Title: 2-succinyl-5-enolpyruvyl-6-hydroxy-3-cyclohexene-1-carboxylate synthase (menD), Bacillus subtilis

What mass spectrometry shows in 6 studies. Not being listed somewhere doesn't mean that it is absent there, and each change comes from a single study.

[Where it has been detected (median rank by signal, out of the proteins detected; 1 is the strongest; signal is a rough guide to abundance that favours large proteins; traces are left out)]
• cultured cells | rank 670 of 1700 (3 studies, 650 to 890)
• spores | rank 820 of 1800 (1 study)
• spores and germinating cells | rank 860 of 1500 (1 study)
• pellicle biofilm | rank 1100 of 2500 (1 study)

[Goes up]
• ymcA deletion vs (p)ppGpp0 parent, late exponential phase, in Bacillus subtilis 168 cells grown in LB: 1.6x (n=4)